== PTGES3 (Prostaglandin E synthase 3) in Macaca fascicularis ==

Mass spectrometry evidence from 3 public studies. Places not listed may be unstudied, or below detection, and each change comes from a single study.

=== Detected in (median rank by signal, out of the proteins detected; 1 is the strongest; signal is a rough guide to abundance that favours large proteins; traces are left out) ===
  spinal cord | rank 580 of 5200 (1 study)
  liver | rank 540 of 4300 (1 study)
  cerebral cortex | rank 630 of 5300 (1 study)

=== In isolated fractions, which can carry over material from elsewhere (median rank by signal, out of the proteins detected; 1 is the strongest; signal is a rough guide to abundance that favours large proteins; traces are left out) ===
  cerebral cortex, synaptosomes | rank 310 of 7900 (1 study)